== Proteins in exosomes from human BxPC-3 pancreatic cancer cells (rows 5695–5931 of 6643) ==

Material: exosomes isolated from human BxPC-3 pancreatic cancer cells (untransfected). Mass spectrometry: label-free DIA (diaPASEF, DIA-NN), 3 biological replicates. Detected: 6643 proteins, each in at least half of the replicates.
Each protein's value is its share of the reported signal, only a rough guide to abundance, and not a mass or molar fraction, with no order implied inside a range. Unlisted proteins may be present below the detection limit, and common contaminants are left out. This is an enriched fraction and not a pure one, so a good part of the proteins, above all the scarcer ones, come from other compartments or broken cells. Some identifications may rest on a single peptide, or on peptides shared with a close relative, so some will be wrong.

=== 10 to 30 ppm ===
Gene name	Accession	Annotated in
ABCA2	Q9BZC7	endosome membrane and lysosome
ADAM8	P78325	membrane
ADPRS	Q9NX46	nucleus and cytoplasm
ALAS1	P13196	mitochondrion
ANKRD46	Q86W74	membrane
AP5M1	Q9H0R1	cytoplasm and cytosol
ARB2A	Q8WUF8	nucleus and cytoplasm
ARID3A	Q99856	nucleus and cytoplasm
ARID4B	Q4LE39	nucleus and cytoplasm
ARMC5	Q96C12	nucleus and chromosome
ARPIN	Q7Z6K5	cell projection and lamellipodium
ATG13	O75143	cytoplasm and cytosol
AVEN	Q9NQS1	endomembrane system
AVIL	O75366	cytoplasm and cytoskeleton
BIRC5	O15392	cytoplasm and nucleus
BSDC1	Q9NW68	
BUD13	Q9BRD0	nucleus
C1S	P09871	secreted and cell surface
CALD1	Q05682	cytoplasm and cytoskeleton
CAMKK2	Q96RR4	nucleus and cytoplasm
CBLL1	Q75N03	nucleus and nucleoplasm
CCDC134	Q9H6E4	endoplasmic reticulum and secreted
CDK17	Q00537	
CDV3	Q9UKY7	cytoplasm
CDYL	Q9Y232	nucleus and chromosome
CEP43	O95684	cytoplasm and cytoskeleton
CETN3	O15182	cytoplasm and cytoskeleton
CIAO3	Q9H6Q4	
CLEC16A	Q2KHT3	endosome membrane and lysosome
COA4	Q9NYJ1	mitochondrion
CXCL1	P09341	secreted
CXCL16	Q9H2A7	cell membrane and secreted
DERL1	Q9BUN8	endoplasmic reticulum
DFFA	O00273	cytoplasm
DGCR2	P98153	membrane
DGKE	P52429	membrane and cytoplasm
DHPS	P49366	
DHX34	Q14147	
DNAJC9	Q8WXX5	nucleus and cytoplasm
DST	Q03001	cytoplasm and cytoskeleton
E2F4	Q16254	nucleus
ECSIT	Q9BQ95	cytoplasm and nucleus
EDEM1	Q92611	endoplasmic reticulum
EDRF1	Q3B7T1	nucleus
ERCC6L	Q2NKX8	chromosome and centromere
ERO1B	Q86YB8	endoplasmic reticulum
FAM234B	A2RU67	membrane and Golgi
FANCD2	Q9BXW9	nucleus
FASTKD5	Q7L8L6	mitochondrion
FBXO38	Q6PIJ6	cytoplasm and cytosol
FGD4	Q96M96	cytoplasm and cytoskeleton
FLCN	Q8NFG4	lysosome and cytoplasm
FLRT2	O43155	cell membrane and endoplasmic reticulum
FRMD4A	Q9P2Q2	cytoplasm and cytoskeleton
FUOM	A2VDF0	
GCFC2	P16383	nucleus and nucleoplasm
GPAT3	Q53EU6	endoplasmic reticulum
GPR89A	B7ZAQ6	Golgi
GPSM1	Q86YR5	cytoplasm and cytosol
GTF2H5	Q6ZYL4	nucleus and cytoplasm
HACD2	Q6Y1H2	endoplasmic reticulum
HDAC10	Q969S8	cytoplasm and nucleus
HDHD3	Q9BSH5	
HECTD4	Q9Y4D8	membrane
HIRA	P54198	nucleus and pml body
HMGCR	P04035	endoplasmic reticulum and peroxisome
IBTK	Q9P2D0	cytoplasm and membrane
IDO1	P14902	cytoplasm and cytosol
IFT122	A0A8I5KP73	
IL6ST	P40189	cell membrane and secreted
IQSEC2	Q5JU85	cytoplasm
ITFG2	Q969R8	lysosome
JUND	P17535	nucleus
KCNK6	Q9Y257	late endosome membrane and lysosome
KIFAP3	Q92845	
LDB2	O43679	nucleus
LDLRAP1	Q5SW96	cytoplasm
LEMD3	Q9Y2U8	nucleus
LIMK1	P53667	cytoplasm and nucleus
LRRC14	Q15048	cytoplasm
MAP1A	P78559	cytoplasm and cytoskeleton
MAP1B	P46821	cytoplasm and cytoskeleton
MAP3K1	Q13233	
MAP3K2	Q9Y2U5	cytoplasm and nucleus
MAPK8	P45983	cytoplasm and nucleus
MDK	P21741	secreted
MED19	A0JLT2	nucleus
METTL14	Q9HCE5	nucleus
METTL2B	Q6P1Q9	cytoplasm
MFN1	Q8IWA4	mitochondrion and cytoplasm
MGME1	Q9BQP7	mitochondrion
MKNK1	Q9BUB5	cytoplasm and nucleus
MLYCD	O95822	cytoplasm and mitochondrion
MMP1	P03956	secreted and extracellular space
MPDU1	O75352	membrane
MRPL10	Q7Z7H8	mitochondrion
MRPL2	Q5T653	mitochondrion
MRPS17	Q9Y2R5	mitochondrion
MRPS30	Q9NP92	mitochondrion
MRPS34	P82930	mitochondrion
MRPS5	P82675	mitochondrion
MTARC2	Q969Z3	mitochondrion and peroxisome
MTFR1L	Q9H019	mitochondrion
MTMR10	Q9NXD2	
MYCT1	Q8N699	nucleus
MYO10	Q9HD67	cytoplasm and cytosol
NAA38	Q9BRA0	cytoplasm and nucleus
NAAA	Q02083	lysosome and membrane
NAGPA	Q9UK23	Golgi
NDUFC2	O95298	mitochondrion
NFATC2IP	Q8NCF5	nucleus and cytoplasm
NLRP3	Q96P20	cytoplasm and cytosol
NOM1	Q5C9Z4	nucleus and nucleolus
NOSIP	Q9Y314	cytoplasm and nucleus
NT5DC2	Q9H857	cytoplasm
NUBP1	P53384	cytoplasm and nucleus
NUDT1	P36639	cytoplasm and cytosol
NUDT18	Q6ZVK8	
NUDT4	Q9NZJ9	cytoplasm
OSBPL2	Q9H1P3	cytoplasm and cytosol
OTX1	P32242	nucleus
PACSIN3	Q9UKS6	cytoplasm and cell membrane
PARP9	Q8IXQ6	cytoplasm and cytosol
PARVA	Q9NVD7	cell junction and focal adhesion
PBX2	P40425	nucleus
PCNT	O95613	cytoplasm and cytoskeleton
PDE4DIP	A0A994J5E0	
PGAP6	Q9HCN3	cell membrane and lysosome
PHKA1	P46020	cell membrane
PIAS2	O75928	nucleus and pml body
PIBF1	Q8WXW3	cytoplasm and cytoskeleton
PITPNM1	O00562	cytoplasm and Golgi
POLR1E	Q9GZS1	nucleus and nucleolus
POLRMT	O00411	mitochondrion
POU2F1	P14859	nucleus
PPP1R13L	Q8WUF5	cytoplasm and nucleus
PREPL	Q4J6C6	cytoplasm and cytosol
PTK6	Q13882	cytoplasm and nucleus
PTRH1	Q86Y79	
PTRH2	Q9Y3E5	mitochondrion
RIOK1	Q9BRS2	cytoplasm and cytosol
RIPK2	O43353	cytoplasm and cell membrane
RNF25	Q96BH1	cytoplasm
ROMO1	P60602	mitochondrion
RPAP1	Q9BWH6	nucleus
SCRN2	Q96FV2	
SEC11A	P67812	endoplasmic reticulum
SEMA3C	Q99985	secreted
SFXN4	Q6P4A7	mitochondrion
SHANK3	Q9BYB0	cytoplasm and postsynaptic density
SINHCAF	Q9NP50	nucleus
SKA1	Q96BD8	cytoplasm and cytoskeleton
SLC29A3	Q9BZD2	lysosome and late endosome membrane
SLC36A1	Q7Z2H8	cell membrane and apical cell membrane
SMG5	Q9UPR3	cytoplasm and nucleus
SMURF2	Q9HAU4	nucleus and cytoplasm
SNX29	Q8TEQ0	
SNX30	Q5VWJ9	early endosome membrane
SOWAHC	Q53LP3	
STAG1	Q8WVM7	nucleus and chromosome
STK17B	O94768	nucleus and cell membrane
TAF8	Q7Z7C8	nucleus and cytoplasm
TBC1D2B	Q9UPU7	early endosome
TBCK	Q8TEA7	cytoplasm and cytoskeleton
TCAF1	Q9Y4C2	cell membrane
TIGAR	Q9NQ88	cytoplasm and nucleus
TJP1	Q07157	cell membrane and cell junction
TMC8	Q8IU68	endoplasmic reticulum and Golgi
TMEM120A	Q9BXJ8	cell membrane and nucleus
TMEM168	Q9H0V1	nucleus
TRAM1	Q15629	endoplasmic reticulum
TRIR	Q9BQ61	
TSEN2	Q8NCE0	nucleus and nucleolus
TUT1	Q9H6E5	nucleus and nucleolus
UBXN4	Q92575	endoplasmic reticulum and nucleus
URB2	Q14146	nucleus and nucleolus
USP13	Q92995	cytoplasm
UTP14A	Q9BVJ6	nucleus and nucleolus
VCAM1	P19320	cell membrane and secreted
VPS13A	Q96RL7	mitochondrion and endoplasmic reticulum
WASHC2A	Q641Q2	early endosome membrane and cell membrane
WDR47	O94967	cytoplasm and cytoskeleton
WDR73	Q6P4I2	cytoplasm and cytoskeleton
WRN	Q14191	nucleus and nucleolus
WRNIP1	Q96S55	nucleus and cytoplasm
XYLB	O75191	
YJU2	Q9BW85	nucleus
ZC3H12C	Q9C0D7	
ZDHHC6	Q9H6R6	endoplasmic reticulum
ZFYVE21	Q9BQ24	cell junction and focal adhesion
ZMYM2	Q9UBW7	nucleus
ZNF592	Q92610	nucleus
ZNF667	Q5HYK9	nucleus

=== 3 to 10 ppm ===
Gene	Protein id	Annotated in
ACTR8	Q9H981	nucleus and chromosome
ACY3	Q96HD9	apical cell membrane and cytoplasm
ALDH5A1	P51649	mitochondrion
AMOTL1	Q8IY63	cell junction and tight junction
AOX1	Q06278	cytoplasm
AP4B1	Q9Y6B7	Golgi
APOO	Q9BUR5	mitochondrion and secreted
ARAP3	Q8WWN8	cytoplasm and cytoskeleton
ARHGEF40	Q8TER5	cytoplasm
B3GALT6	Q96L58	Golgi
BAP1	Q92560	cytoplasm and nucleus
BLTP3B	A0JNW5	cytoplasm and cytosol
CA12	O43570	membrane and cell membrane
CD22	P20273	cell membrane
CEP131	Q9UPN4	cytoplasm and cytoskeleton
CHTOP	Q9Y3Y2	nucleus and nucleolus
COA6	Q5JTJ3	mitochondrion
COQ9	O75208	mitochondrion
DCP1A	Q9NPI6	cytoplasm and p-body
ENTPD5	O75356	endoplasmic reticulum and secreted
ESRRB	O95718	nucleus and cytoplasm
F3	P13726	membrane and secreted
FASTKD2	Q9NYY8	mitochondrion
FAT4	Q6V0I7	membrane
FCHO1	O14526	membrane and clathrin-coated pit
HEATR6	Q6AI08	
HPS3	Q969F9	cytoplasm and cytosol
KIF16B	Q96L93	cytoplasm and cytoskeleton
MCRS1	Q96EZ8	nucleus and nucleolus
MRPL33	O75394	mitochondrion
NISCH	Q9Y2I1	cell membrane and cytoplasm
PALS1	Q8N3R9	Golgi and cell membrane
PEX6	Q13608	cytoplasm and cytosol
RAP1GAP2	A0A8V8TKZ8	
RBM10	P98175	nucleus
RINT1	Q6NUQ1	cytoplasm and endoplasmic reticulum
SCRN3	Q0VDG4	
SERF2	P84101	
SHPK	Q9UHJ6	cytoplasm
SIAE	Q9HAT2	lysosome and cytoplasm
SLAIN2	Q9P270	cytoplasm and cytoskeleton
SLF2	Q8IX21	nucleus and pml body
ZDHHC9	Q9Y397	endoplasmic reticulum and Golgi
ZFYVE16	Q7Z3T8	cytoplasm and early endosome membrane